**PC 18:3_18:2**

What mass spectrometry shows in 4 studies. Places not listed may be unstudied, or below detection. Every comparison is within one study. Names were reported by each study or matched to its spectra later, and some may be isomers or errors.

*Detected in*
skeletal muscle (Danio rerio): 1 study
liver (Mus musculus): 1 study
heart (Mus musculus): 1 study
blood plasma (Mus musculus): 1 study

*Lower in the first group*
blood plasma of male C57BL/6 mice; high-fat diet for 10 weeks vs chow diet, both in adult mice: 3.6× (n=10)